**Proteome response of human Hap1 cells to chloroquine**

Hap1 is a near-haploid human cell line derived from the chronic myeloid leukaemia line KBM-7 and is widely used for gene knockouts. Chloroquine is a weak base that accumulates in lysosomes, raises their pH and blocks lysosomal protein degradation and autophagic flux. Here, Hap1 cells with intact DDI2 were compared with and without chloroquine treatment.

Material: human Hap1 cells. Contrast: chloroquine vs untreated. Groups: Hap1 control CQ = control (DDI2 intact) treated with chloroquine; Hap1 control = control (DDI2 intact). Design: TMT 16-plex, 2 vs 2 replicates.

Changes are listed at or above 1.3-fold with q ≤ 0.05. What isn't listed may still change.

Of 6789 proteins tested, 255 were higher and 30 lower in “Hap1 control CQ” than in “Hap1 control”.

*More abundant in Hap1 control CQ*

| gene name | accession | description | factor | consistent replicates | q |
| --- | --- | --- | --- | --- | --- |
| CRIM1 | Q9NZV1 | Cysteine-rich motor neuron 1 protein | 35× | 2/2 | 0.02 |
| TMEM59 | Q9BXS4 | Transmembrane protein 59 | 31× | 2/2 | 0.0005 |
| ITM2C | Q9NQX7 | Integral membrane protein 2C | 18× | 2/2 | 0.0005 |
| SPINT2 | O43291 | Kunitz-type protease inhibitor 2 | 17× | 2/2 | 0.002 |
| NDFIP1 | Q9BT67 | NEDD4 family-interacting protein 1 | 16× | 2/2 | 0.002 |
| ITM2A | O43736 | Integral membrane protein 2A | 15× | 2/2 | 9e-05 |
| APLP2 | Q06481 | Amyloid beta precursor like protein 2 | 15× | 2/2 | 0.0003 |
| NSG1 | P42857 | Neuronal vesicle trafficking-associated protein 1 | 14× | 2/2 | 0.009 |
| LAPTM4A | Q15012 | Lysosomal-associated transmembrane protein 4A | 14× | 2/2 | 0.0004 |
| NRSN2 | Q9GZP1 | Neurensin-2 | 14× | 2/2 | 0.001 |
| THBS1 | P07996 | Thrombospondin-1 | 13× | 2/2 | 0.003 |
| ITM2B | Q9Y287 | Integral membrane protein 2B | 13× | 2/2 | 0.0002 |
| APP | P05067 | Amyloid-beta precursor protein | 10× | 2/2 | 0.0003 |
| GINM1 | Q9NU53 | Glycoprotein integral membrane protein 1 | 10× | 2/2 | 0.0006 |
| PLEKHB2 | Q96CS7 | Pleckstrin homology domain-containing family B member 2 | 9.2× | 2/2 | 0.001 |
| PCDHB5 | Q9Y5E4 | Protocadherin beta-5 | 8.7× | 2/2 | 0.001 |
| LDLR | P01130 | Low-density lipoprotein receptor | 8.6× | 2/2 | 0.004 |
| UBE2C | O00762 | Ubiquitin-conjugating enzyme E2 C | 8× | 2/2 | 0.01 |
| CCN2 | P29279 | CCN family member 2 | 7.9× | 2/2 | 0.006 |
| SGCE | O43556 | Epsilon-sarcoglycan | 7.8× | 2/2 | 0.008 |
| TAX1BP1 | Q86VP1 | Tax1-binding protein 1 | 7.1× | 2/2 | 0.0002 |
| MANSC1 | Q9H8J5 | MANSC domain-containing protein 1 | 7× | 2/2 | 0.03 |
| THBD | P07204 | Thrombomodulin | 6.9× | 2/2 | 0.004 |
| CAPG | P40121 | Macrophage-capping protein | 6.7× | 2/2 | 0.004 |
| SPRY4 | Q9C004 | Protein sprouty homolog 4 | 6.6× | 2/2 | 0.02 |
| RNF149 | Q8NC42 | E3 ubiquitin-protein ligase RNF149 | 6.3× | 2/2 | 0.0008 |
| CLU | P10909 | Clusterin | 6.3× | 2/2 | 0.01 |
| NBR1 | Q14596 | Next to BRCA1 gene 1 protein | 6.3× | 2/2 | 0.001 |
| ARRDC3 | Q96B67 | Arrestin domain-containing protein 3 | 6.1× | 2/2 | 0.02 |
| TNFRSF10D | Q9UBN6 | Tumor necrosis factor receptor superfamily member 10D | 5.9× | 2/2 | 0.02 |
| RNF130 | Q86XS8 | E3 ubiquitin-protein ligase RNF130 | 5.8× | 2/2 | 0.002 |
| C4A | P0C0L4 | Complement C4-A | 5.8× | 2/2 | 0.003 |
| PDGFRA | P16234 | Platelet-derived growth factor receptor alpha | 5.7× | 2/2 | 0.0002 |
| S100A2 | P29034 | Protein S100-A2 | 5.5× | 2/2 | 0.03 |
| LGALS1 | P09382 | Galectin-1 | 5.4× | 2/2 | 0.02 |
| GPC3 | P51654 | Glypican-3 | 5.4× | 2/2 | 0.005 |
| RFTN1 | Q14699 | Raftlin | 5.1× | 2/2 | 0.004 |
| BRD9 | Q9H8M2 | Bromodomain-containing protein 9 | 5× | 2/2 | 0.0003 |
| IREB2 | P48200 | Iron-responsive element-binding protein 2 | 5× | 2/2 | 0.005 |
| NT5E | P21589 | 5'-nucleotidase | 4.9× | 2/2 | 0.004 |
| MYOF | Q9NZM1 | Myoferlin | 4.8× | 2/2 | 0.003 |
| CCPG1 | Q9ULG6 | Cell cycle progression protein 1 | 4.7× | 2/2 | 0.007 |
| SPANXB1 | Q9NS25 | Sperm protein associated with the nucleus on the X chromosome B1 | 4.5× | 2/2 | 0.01 |
| IFNGR1 | P15260 | Interferon gamma receptor 1 | 4.4× | 2/2 | 0.002 |
| CCN1 | O00622 | CCN family member 1 | 4.4× | 2/2 | 0.01 |
| CTSF | Q9UBX1 | Cathepsin F | 4.4× | 2/2 | 0.003 |
| S100A6 | P06703 | Protein S100-A6 | 4.3× | 2/2 | 0.009 |
| ANXA3 | P12429 | Annexin A3 | 4.2× | 2/2 | 0.008 |
| PSAP | P07602 | Prosaposin | 4.1× | 2/2 | 0.009 |
| CDA | P32320 | Cytidine deaminase | 4.1× | 2/2 | 0.02 |
| IL6ST | P40189 | Interleukin-6 receptor subunit beta | 4.1× | 2/2 | 0.003 |
| THBS2 | P35442 | Thrombospondin-2 | 4.1× | 2/2 | 0.02 |
| SERINC3 | Q13530 | Serine incorporator 3 | 4× | 2/2 | 0.005 |
| NCOA4 | Q13772 | Nuclear receptor coactivator 4 | 3.9× | 2/2 | 0.002 |
| CDCP1 | Q9H5V8 | CUB domain-containing protein 1 | 3.9× | 2/2 | 0.004 |
| LAMB3 | Q13751 | Laminin subunit beta-3 | 3.8× | 2/2 | 0.03 |
| GBP1 | P32455 | Guanylate-binding protein 1 | 3.8× | 2/2 | 0.02 |
| LGR4 | Q9BXB1 | Leucine-rich repeat-containing G-protein coupled receptor 4 | 3.8× | 2/2 | 0.004 |
| BACE1 | P56817 | Beta-secretase 1 | 3.8× | 2/2 | 0.002 |
| NRP1 | O14786 | Neuropilin-1 | 3.8× | 2/2 | 0.01 |
| CALCOCO2 | Q13137 | Calcium-binding and coiled-coil domain-containing protein 2 | 3.8× | 2/2 | 0.0005 |
| FAT1 | Q14517 | Protocadherin Fat 1 | 3.7× | 2/2 | 0.001 |
| PLD3 | Q8IV08 | 5'-3' exonuclease PLD3 | 3.7× | 2/2 | 0.004 |
| SDC4 | P31431 | Syndecan-4 | 3.7× | 2/2 | 0.003 |
| QSOX1 | O00391 | Sulfhydryl oxidase 1 | 3.7× | 2/2 | 0.002 |
| NOTCH2 | Q04721 | Neurogenic locus notch homolog protein 2 | 3.6× | 2/2 | 0.02 |
| SQSTM1 | Q13501 | Sequestosome-1 | 3.6× | 2/2 | 0.01 |
| GPC4 | O75487 | Glypican-4 | 3.5× | 2/2 | 0.02 |
| CACHD1 | Q5VU97 | VWFA and cache domain-containing protein 1 | 3.4× | 2/2 | 0.002 |
| HLA-B | P01889 | HLA class I histocompatibility antigen, B alpha chain | 3.4× | 2/2 | 0.001 |
| JAG1 | P78504 | Protein jagged-1 | 3.4× | 2/2 | 0.02 |
| LRP12 | Q9Y561 | Low-density lipoprotein receptor-related protein 12 | 3.4× | 2/2 | 0.02 |
| F3 | P13726 | Tissue factor | 3.4× | 2/2 | 0.02 |
| FZD6 | O60353 | Frizzled-6 | 3.3× | 2/2 | 0.004 |
| HLA-A | P04439 | HLA class I histocompatibility antigen, A alpha chain | 3.3× | 2/2 | 0.002 |
| NMES1 | Q9C002 | Normal mucosa of esophagus-specific gene 1 protein | 3.3× | 2/2 | 0.03 |
| SDC2 | P34741 | Syndecan-2 | 3.3× | 2/2 | 0.004 |
| KIRREL1 | Q96J84 | Kin of IRRE-like protein 1 | 3.2× | 2/2 | 0.002 |
| F2R | P25116 | Proteinase-activated receptor 1 | 3.1× | 2/2 | 0.01 |
| FAM234B | A2RU67 | Protein FAM234B | 3.1× | 2/2 | 0.003 |
| MUC1 | P15941 | Mucin-1 | 3.1× | 2/2 | 0.03 |
| LRRN1 | Q6UXK5 | Leucine-rich repeat neuronal protein 1 | 3.1× | 2/2 | 0.02 |
| HLA-E | P13747 | HLA class I histocompatibility antigen, alpha chain E | 3.1× | 2/2 | 0.02 |
| ZDHHC20 | Q5W0Z9 | Palmitoyltransferase ZDHHC20 | 3.1× | 2/2 | 0.002 |
| AHNAK2 | Q8IVF2 | Protein AHNAK2 | 3× | 2/2 | 0.008 |
| TSPAN3 | O60637 | Tetraspanin-3 | 3× | 2/2 | 0.003 |
| MFGE8 | Q08431 | Lactadherin | 3× | 2/2 | 0.02 |
| TTYH3 | Q9C0H2 | Protein tweety homolog 3 | 3× | 2/2 | 0.01 |
| FGFR1 | P11362 | Fibroblast growth factor receptor 1 | 2.9× | 2/2 | 0.003 |
| JTB | O76095 | Protein JTB | 2.9× | 2/2 | 0.005 |
| EPHA5 | P54756 | Ephrin type-A receptor 5 | 2.9× | 2/2 | 0.02 |
| CERK | Q8TCT0 | Ceramide kinase | 2.8× | 2/2 | 0.008 |
| CDH6 | P55285 | Cadherin-6 | 2.8× | 2/2 | 0.04 |
| EPHA2 | P29317 | Ephrin type-A receptor 2 | 2.8× | 2/2 | 0.002 |
| KYNU | Q16719 | Kynureninase | 2.8× | 2/2 | 0.04 |
| MICAL2 | O94851 | [F-actin]-monooxygenase MICAL2 | 2.8× | 2/2 | 0.04 |
| ANTXR2 | P58335 | Anthrax toxin receptor 2 | 2.8× | 2/2 | 0.006 |
| PCDHGC3 | Q9UN70 | Protocadherin gamma-C3 | 2.7× | 2/2 | 0.005 |
| NOTCH1 | P46531 | Neurogenic locus notch homolog protein 1 | 2.7× | 2/2 | 0.001 |
| UBL3 | O95164 | Ubiquitin-like protein 3 | 2.7× | 2/2 | 0.003 |
| MPZL1 | O95297 | Myelin protein zero-like protein 1 | 2.6× | 2/2 | 0.006 |
| GRN | P28799 | Progranulin | 2.6× | 2/2 | 0.02 |
| STOM | P27105 | Stomatin | 2.6× | 2/2 | 0.007 |
| SLC38A2 | Q96QD8 | Sodium-coupled neutral amino acid symporter 2 | 2.6× | 2/2 | 0.003 |
| SPINT1 | O43278 | Kunitz-type protease inhibitor 1 | 2.6× | 2/2 | 0.01 |
| GOLGA7 | Q7Z5G4 | Golgin subfamily A member 7 | 2.5× | 2/2 | 0.002 |
| MVP | Q14764 | Major vault protein | 2.5× | 2/2 | 0.04 |
| LINGO1 | Q96FE5 | Leucine-rich repeat and immunoglobulin-like domain-containing nogo receptor-interacting protein 1 | 2.5× | 2/2 | 0.009 |
| PRNP | P04156 | Major prion protein | 2.5× | 2/2 | 0.02 |
| SLC2A1 | P11166 | Solute carrier family 2, facilitated glucose transporter member 1 | 2.5× | 2/2 | 0.003 |
| SLIT2 | O94813 | Slit homolog 2 protein | 2.5× | 2/2 | 0.02 |
| FAM114A1 | Q8IWE2 | Protein NOXP20 | 2.5× | 2/2 | 0.02 |
| COL2A1 | P02458 | Collagen alpha-1(II) chain | 2.5× | 2/2 | 0.003 |
| SLC17A5 | Q9NRA2 | Sialin | 2.4× | 2/2 | 0.01 |
| TFRC | P02786 | Transferrin receptor protein 1 | 2.4× | 2/2 | 0.004 |
| DCBLD2 | Q96PD2 | Discoidin, CUB and LCCL domain-containing protein 2 | 2.4× | 2/2 | 0.004 |
| SCARB1 | Q8WTV0 | Scavenger receptor class B member 1 | 2.4× | 2/2 | 0.001 |
| HSPA13 | P48723 | Heat shock 70 kDa protein 13 | 2.4× | 2/2 | 0.004 |
| FMNL1 | O95466 | Formin-like protein 1 | 2.4× | 2/2 | 0.02 |
| SLC20A1 | Q8WUM9 | Sodium-dependent phosphate transporter 1 | 2.4× | 2/2 | 0.03 |
| BMPR1A | P36894 | Bone morphogenetic protein receptor type-1A | 2.4× | 2/2 | 0.006 |
| RETREG2 | Q8NC44 | Reticulophagy regulator 2 | 2.4× | 2/2 | 0.02 |
| NID1 | P14543 | Nidogen-1 | 2.3× | 2/2 | 0.04 |
| EPHB3 | P54753 | Ephrin type-B receptor 3 | 2.3× | 2/2 | 0.009 |
| CD46 | P15529 | Membrane cofactor protein | 2.3× | 2/2 | 0.007 |
| TIMP2 | P16035 | Metalloproteinase inhibitor 2 | 2.3× | 2/2 | 0.02 |
| SDCBP | O00560 | Syntenin-1 | 2.3× | 2/2 | 0.004 |
| COL18A1 | P39060 | Collagen alpha-1(XVIII) chain | 2.3× | 2/2 | 0.009 |
| ADAM10 | O14672 | Disintegrin and metalloproteinase domain-containing protein 10 | 2.2× | 2/2 | 0.02 |
| CALCOCO1 | Q9P1Z2 | Calcium-binding and coiled-coil domain-containing protein 1 | 2.2× | 2/2 | 0.04 |
| EGFR | P00533 | Epidermal growth factor receptor | 2.2× | 2/2 | 0.02 |
| CD70 | P32970 | CD70 antigen | 2.2× | 2/2 | 0.005 |
| MMP14 | P50281 | Matrix metalloproteinase-14 | 2.2× | 2/2 | 0.04 |
| CD9 | P21926 | CD9 antigen | 2.2× | 2/2 | 0.05 |
| LGALS8 | O00214 | Galectin-8 | 2.2× | 2/2 | 0.006 |
| SQOR | Q9Y6N5 | Sulfide:quinone oxidoreductase, mitochondrial | 2.2× | 2/2 | 0.02 |
| ARHGDIB | P52566 | Rho GDP-dissociation inhibitor 2 | 2.2× | 2/2 | 0.02 |
| ADGRE5 | P48960 | Adhesion G protein-coupled receptor E5 | 2.2× | 2/2 | 0.007 |
| ARHGAP29 | Q52LW3 | Rho GTPase-activating protein 29 | 2.2× | 2/2 | 0.02 |
| NEU1 | Q99519 | Sialidase-1 | 2.2× | 2/2 | 0.03 |
| PTPRS | Q13332 | Receptor-type tyrosine-protein phosphatase S | 2.2× | 2/2 | 0.004 |
| TNFRSF10A | O00220 | Tumor necrosis factor receptor superfamily member 10A | 2.2× | 2/2 | 0.007 |
| TPBG | Q13641 | Trophoblast glycoprotein | 2.2× | 2/2 | 0.002 |
| MTX3 | Q5HYI7 | Metaxin-3 | 2.1× | 2/2 | 0.02 |
| SDC1 | P18827 | Syndecan-1 | 2.1× | 2/2 | 0.005 |
| LRP6 | O75581 | Low-density lipoprotein receptor-related protein 6 | 2.1× | 2/2 | 0.03 |
| SEMA6A | Q9H2E6 | Semaphorin-6A | 2.1× | 2/2 | 0.003 |
| KCT2 | Q8NC54 | Keratinocyte-associated transmembrane protein 2 | 2.1× | 2/2 | 0.003 |
| ECE1 | P42892 | Endothelin-converting enzyme 1 | 2.1× | 2/2 | 0.01 |
| DYSF | O75923 | Dysferlin | 2.1× | 2/2 | 0.03 |
| PLOD2 | O00469 | Procollagen-lysine,2-oxoglutarate 5-dioxygenase 2 | 2× | 2/2 | 0.004 |
| LAMA5 | O15230 | Laminin subunit alpha-5 | 2× | 2/2 | 0.01 |
| SLC4A2 | P04920 | Anion exchange protein 2 | 2× | 2/2 | 0.03 |
| MSMO1 | Q15800 | Methylsterol monooxygenase 1 | 2× | 2/2 | 0.02 |
| EPHB2 | P29323 | Ephrin type-B receptor 2 | 2× | 2/2 | 0.04 |
| L1CAM | P32004 | Neural cell adhesion molecule L1 | 2× | 2/2 | 0.03 |
| FAT4 | Q6V0I7 | Protocadherin Fat 4 | 2× | 2/2 | 0.04 |
| HLA-C | P10321 | HLA class I histocompatibility antigen, C alpha chain | 2× | 2/2 | 0.03 |
| STX6 | O43752 | Syntaxin-6 | 2× | 2/2 | 0.02 |
| FBLN1 | P23142 | Fibulin-1 | 2× | 2/2 | 0.02 |
| GBP2 | P32456 | Guanylate-binding protein 2 | 2× | 2/2 | 0.03 |
| PI4K2B | Q8TCG2 | Phosphatidylinositol 4-kinase type 2-beta | 2× | 2/2 | 0.01 |
| NCR3LG1 | Q68D85 | Natural cytotoxicity triggering receptor 3 ligand 1 | 2× | 2/2 | 0.02 |
| STEAP3 | Q658P3 | Metalloreductase STEAP3 | 2× | 2/2 | 0.04 |
| AGRN | O00468 | Agrin | 1.9× | 2/2 | 0.01 |
| HMGCS1 | Q01581 | Hydroxymethylglutaryl-CoA synthase, cytoplasmic | 1.9× | 2/2 | 0.003 |
| FSTL1 | Q12841 | Follistatin-related protein 1 | 1.9× | 2/2 | 0.008 |
| CD63 | P08962 | CD63 antigen | 1.9× | 2/2 | 0.04 |
| GABARAPL2 | P60520 | Gamma-aminobutyric acid receptor-associated protein-like 2 | 1.9× | 2/2 | 0.007 |
| CST3 | P01034 | Cystatin-C | 1.9× | 2/2 | 0.04 |
| MAN2A2 | P49641 | Alpha-mannosidase 2x | 1.9× | 2/2 | 0.04 |
| LGALS3 | P17931 | Galectin-3 | 1.9× | 2/2 | 0.02 |
| IGSF8 | Q969P0 | Immunoglobulin superfamily member 8 | 1.9× | 2/2 | 0.02 |
| FDFT1 | P37268 | Squalene synthase | 1.9× | 2/2 | 0.004 |
| IGFBP2 | P18065 | Insulin-like growth factor-binding protein 2 | 1.9× | 2/2 | 0.04 |
| SLC7A2 | P52569 | Cationic amino acid transporter 2 | 1.9× | 2/2 | 0.02 |
| ABHD17B | Q5VST6 | Alpha/beta hydrolase domain-containing protein 17B | 1.8× | 2/2 | 0.004 |
| MET | P08581 | Hepatocyte growth factor receptor | 1.8× | 2/2 | 0.02 |
| CYB561 | P49447 | Transmembrane ascorbate-dependent reductase CYB561 | 1.8× | 2/2 | 0.01 |
| WIPI1 | Q5MNZ9 | WD repeat domain phosphoinositide-interacting protein 1 | 1.8× | 2/2 | 0.05 |
| SPPL2B | Q8TCT7 | Signal peptide peptidase-like 2B | 1.8× | 2/2 | 0.04 |
| GABARAPL1 | Q9H0R8 | Gamma-aminobutyric acid receptor-associated protein-like 1 | 1.8× | 2/2 | 0.02 |
| KDELR3 | O43731 | ER lumen protein-retaining receptor 3 | 1.8× | 2/2 | 0.02 |
| SLC9A1 | P19634 | Sodium/hydrogen exchanger 1 | 1.8× | 2/2 | 0.02 |
| ABCA3 | Q99758 | Phospholipid-transporting ATPase ABCA3 | 1.8× | 2/2 | 0.01 |
| NECTIN2 | Q92692 | Nectin-2 | 1.7× | 2/2 | 0.02 |
| ATP2C1 | P98194 | Calcium-transporting ATPase type 2C member 1 | 1.7× | 2/2 | 0.04 |
| JAM2 | P57087 | Junctional adhesion molecule B | 1.7× | 2/2 | 0.02 |
| IGSF3 | O75054 | Immunoglobulin superfamily member 3 | 1.7× | 2/2 | 0.04 |
| OPTN | Q96CV9 | Optineurin | 1.7× | 2/2 | 0.03 |
| SLC19A1 | P41440 | Reduced folate transporter | 1.7× | 2/2 | 0.02 |
| PPP1R13L | Q8WUF5 | RelA-associated inhibitor | 1.7× | 2/2 | 0.04 |
| CAPN5 | O15484 | Calpain-5 | 1.7× | 2/2 | 0.05 |
| WLS | Q5T9L3 | Protein wntless homolog | 1.7× | 2/2 | 0.02 |
| LSR | Q86X29 | Lipolysis-stimulated lipoprotein receptor | 1.7× | 2/2 | 0.02 |
| LSS | P48449 | Lanosterol synthase | 1.6× | 2/2 | 0.01 |
| HSD17B7 | P56937 | 3-keto-steroid reductase/17-beta-hydroxysteroid dehydrogenase 7 | 1.6× | 2/2 | 0.05 |
| STEAP1 | Q9UHE8 | STEAP1 protein | 1.6× | 2/2 | 0.03 |
| MVK | Q03426 | Mevalonate kinase | 1.6× | 2/2 | 0.02 |
| MVD | P53602 | Diphosphomevalonate decarboxylase | 1.6× | 2/2 | 0.05 |
| SERPINB1 | P30740 | Leukocyte elastase inhibitor | 1.6× | 2/2 | 0.04 |
| IDI1 | Q13907 | Isopentenyl-diphosphate Delta-isomerase 1 | 1.6× | 2/2 | 0.004 |
| LAMP1 | P11279 | Lysosome-associated membrane glycoprotein 1 | 1.6× | 2/2 | 0.02 |
| PRPH | P41219 | Peripherin | 1.6× | 2/2 | 0.05 |
| EFNB1 | P98172 | Ephrin-B1 | 1.6× | 2/2 | 0.03 |
| RACGAP1 | Q9H0H5 | Rac GTPase-activating protein 1 | 1.6× | 2/2 | 0.01 |
| P4HA1 | P13674 | Prolyl 4-hydroxylase subunit alpha-1 | 1.6× | 2/2 | 0.04 |
| TOLLIP | Q9H0E2 | Toll-interacting protein | 1.6× | 2/2 | 0.02 |
| WBP2 | Q969T9 | WW domain-binding protein 2 | 1.6× | 2/2 | 0.05 |
| GPR107 | Q5VW38 | Protein GPR107 | 1.6× | 2/2 | 0.02 |
| PPIC | P45877 | Peptidyl-prolyl cis-trans isomerase C | 1.5× | 2/2 | 0.02 |
| SPPL2A | Q8TCT8 | Signal peptide peptidase-like 2A | 1.5× | 2/2 | 0.04 |
| ATP1B1 | P05026 | Sodium/potassium-transporting ATPase subunit beta-1 | 1.5× | 2/2 | 0.02 |
| NSDHL | Q15738 | Sterol-4-alpha-carboxylate 3-dehydrogenase, decarboxylating | 1.5× | 2/2 | 0.02 |
| PI4K2A | Q9BTU6 | Phosphatidylinositol 4-kinase type 2-alpha | 1.5× | 2/2 | 0.02 |
| DHCR24 | Q15392 | Delta(24)-sterol reductase | 1.5× | 2/2 | 0.02 |
| P4HA2 | O15460 | Prolyl 4-hydroxylase subunit alpha-2 | 1.5× | 2/2 | 0.04 |
| OCLN | Q16625 | Occludin | 1.5× | 2/2 | 0.04 |
| TMEM30A | Q9NV96 | Cell cycle control protein 50A | 1.5× | 2/2 | 0.04 |
| ATP13A3 | Q9H7F0 | Polyamine-transporting ATPase 13A3 | 1.5× | 2/2 | 0.03 |
| CXADR | P78310 | Coxsackievirus and adenovirus receptor | 1.5× | 2/2 | 0.02 |
| IKBIP | Q70UQ0 | Inhibitor of nuclear factor kappa-B kinase-interacting protein | 1.5× | 2/2 | 0.04 |
| DHCR7 | Q9UBM7 | 7-dehydrocholesterol reductase | 1.5× | 2/2 | 0.03 |
| SQLE | Q14534 | Squalene monooxygenase | 1.5× | 2/2 | 0.03 |
| KCTD12 | Q96CX2 | BTB/POZ domain-containing protein KCTD12 | 1.5× | 2/2 | 0.05 |
| KIF23 | A0A7I2V5Y5 | Kinesin-like protein KIF23 | 1.4× | 2/2 | 0.02 |
| FLVCR1 | Q9Y5Y0 | Choline/ethanolamine transporter FLVCR1 | 1.4× | 2/2 | 0.02 |
| SLC38A5 | Q8WUX1 | Sodium-coupled neutral amino acid transporter 5 | 1.4× | 2/2 | 0.01 |
| KIDINS220 | Q9ULH0 | Kinase D-interacting substrate of 220 kDa | 1.4× | 2/2 | 0.02 |
| TEX264 | Q9Y6I9 | Testis-expressed protein 264 | 1.4× | 2/2 | 0.04 |
| P3H1 | Q32P28 | Prolyl 3-hydroxylase 1 | 1.4× | 2/2 | 0.02 |
| BCAM | P50895 | Basal cell adhesion molecule | 1.4× | 2/2 | 0.02 |
| ACAT2 | Q9BWD1 | Acetyl-CoA acetyltransferase, cytosolic | 1.4× | 2/2 | 0.05 |
| LASP1 | Q14847 | LIM and SH3 domain protein 1 | 1.4× | 2/2 | 0.04 |
| DNAJC6 | O75061 | Auxilin | 1.4× | 2/2 | 0.04 |
| ATP6V0A2 | Q9Y487 | V-type proton ATPase 116 kDa subunit a 2 | 1.4× | 2/2 | 0.03 |
| CSNK1G3 | Q9Y6M4 | Casein kinase I isoform gamma-3 | 1.4× | 2/2 | 0.03 |
| GBE1 | Q04446 | 1,4-alpha-glucan-branching enzyme | 1.4× | 2/2 | 0.04 |
| GDAP2 | Q9NXN4 | Ganglioside-induced differentiation-associated protein 2 | 1.4× | 2/2 | 0.03 |
| ATP1B3 | P54709 | Sodium/potassium-transporting ATPase subunit beta-3 | 1.4× | 2/2 | 0.02 |
| KIF1A | Q12756 | Kinesin-like protein KIF1A | 1.4× | 2/2 | 0.02 |
| SLC38A1 | Q9H2H9 | Sodium-coupled neutral amino acid symporter 1 | 1.4× | 2/2 | 0.05 |
| DLST | P36957 | Dihydrolipoyllysine-residue succinyltransferase component of 2-oxoglutarate dehydrogenase complex, mitochondrial | 1.4× | 2/2 | 0.03 |
| ATP1A1 | P05023 | Sodium/potassium-transporting ATPase subunit alpha-1 | 1.4× | 2/2 | 0.02 |
| HSD17B12 | Q53GQ0 | Very-long-chain 3-oxoacyl-CoA reductase | 1.3× | 2/2 | 0.02 |
| ATL3 | Q6DD88 | Atlastin-3 | 1.3× | 2/2 | 0.03 |
| F11R | Q9Y624 | Junctional adhesion molecule A | 1.3× | 2/2 | 0.04 |
| ANXA5 | P08758 | Annexin A5 | 1.3× | 2/2 | 0.02 |
| GLUL | P15104 | Glutamine synthetase | 1.3× | 2/2 | 0.03 |
| REEP4 | Q9H6H4 | Receptor expression-enhancing protein 4 | 1.3× | 2/2 | 0.04 |
| ATP1A3 | P13637 | Sodium/potassium-transporting ATPase subunit alpha-3 | 1.3× | 2/2 | 0.03 |
| TMEM192 | Q8IY95 | Transmembrane protein 192 | 1.3× | 2/2 | 0.03 |
| SEC61A1 | P61619 | Protein transport protein Sec61 subunit alpha isoform 1 | 1.3× | 2/2 | 0.04 |
| IDH1 | O75874 | Isocitrate dehydrogenase [NADP] cytoplasmic | 1.3× | 2/2 | 0.05 |
| RAB7A | P51149 | Ras-related protein Rab-7a | 1.3× | 2/2 | 0.03 |

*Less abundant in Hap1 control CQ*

| symbol | accession | protein | factor | consistent replicates | q |
| --- | --- | --- | --- | --- | --- |
| DDX11 | Q96FC9 | ATP-dependent DNA helicase DDX11 | 2.3× | 2/2 | 0.003 |
| IVNS1ABP | Q9Y6Y0 | Influenza virus NS1A-binding protein | 2.2× | 2/2 | 0.005 |
| FDX1 | P10109 | Adrenodoxin, mitochondrial | 2.2× | 2/2 | 0.02 |
| HEXA | P06865 | Beta-hexosaminidase subunit alpha | 1.9× | 2/2 | 0.02 |
| ELP3 | Q9H9T3 | Elongator complex protein 3 | 1.9× | 2/2 | 0.02 |
| MIB2 | Q96AX9 | E3 ubiquitin-protein ligase MIB2 | 1.9× | 2/2 | 0.04 |
| CLN5 | O75503 | Bis(monoacylglycero)phosphate synthase CLN5 | 1.9× | 2/2 | 0.05 |
| ZNRD2 | O60232 | Protein ZNRD2 | 1.9× | 2/2 | 0.007 |
| POLE | Q07864 | DNA polymerase epsilon catalytic subunit A | 1.8× | 2/2 | 0.006 |
| PPAT | Q06203 | Amidophosphoribosyltransferase | 1.8× | 2/2 | 0.01 |
| SLC25A17 | O43808 | Peroxisomal membrane protein PMP34 | 1.8× | 2/2 | 0.04 |
| DNA2 | P51530 | DNA replication ATP-dependent helicase/nuclease DNA2 | 1.6× | 2/2 | 0.04 |
| PPIF | P30405 | Peptidyl-prolyl cis-trans isomerase F, mitochondrial | 1.6× | 2/2 | 0.005 |
| GPX1 | P07203 | Glutathione peroxidase 1 | 1.6× | 2/2 | 0.03 |
| PRIM2 | P49643 | DNA primase large subunit | 1.6× | 2/2 | 0.007 |
| SDHC | Q99643 | Succinate dehydrogenase cytochrome b560 subunit, mitochondrial | 1.5× | 2/2 | 0.04 |
| GPX4 | P36969 | Phospholipid hydroperoxide glutathione peroxidase GPX4 | 1.5× | 2/2 | 0.03 |
| KIF20A | O95235 | Kinesin-like protein KIF20A | 1.5× | 2/2 | 0.01 |
| POLD1 | P28340 | DNA polymerase delta catalytic subunit | 1.5× | 2/2 | 0.03 |
| MAK16 | Q9BXY0 | Protein MAK16 homolog | 1.5× | 2/2 | 0.02 |
| RADX | Q6NSI4 | RPA-related protein RADX | 1.5× | 2/2 | 0.02 |
| KIF15 | Q9NS87 | Kinesin-like protein KIF15 | 1.4× | 2/2 | 0.02 |
| HEXB | P07686 | Beta-hexosaminidase subunit beta | 1.4× | 2/2 | 0.02 |
| ELP2 | Q6IA86 | Elongator complex protein 2 | 1.4× | 2/2 | 0.03 |
| CENPF | P49454 | Centromere protein F | 1.4× | 2/2 | 0.03 |
| MRPS18A | Q9NVS2 | Large ribosomal subunit protein mL66 | 1.4× | 2/2 | 0.03 |
| MRPL24 | Q96A35 | Large ribosomal subunit protein uL24m | 1.4× | 2/2 | 0.04 |
| POLR3C | Q9BUI4 | DNA-directed RNA polymerase III subunit RPC3 | 1.4× | 2/2 | 0.03 |
| PRIM1 | P49642 | DNA primase small subunit | 1.3× | 2/2 | 0.04 |
| OBI1 | Q5W0B1 | ORC ubiquitin ligase 1 | 1.3× | 2/2 | 0.03 |

The strongest increases are in membrane proteins normally turned over in lysosomes, including APP and APLP2, ITM2A, ITM2B and ITM2C, TMEM59, LAPTM4A and LDLR, together with the autophagy receptors NBR1 and TAX1BP1, as expected when lysosomal degradation is blocked. Decreases are modest and include DNA replication proteins such as POLE, POLD1, PRIM1, PRIM2 and DNA2, which may reflect slower proliferation.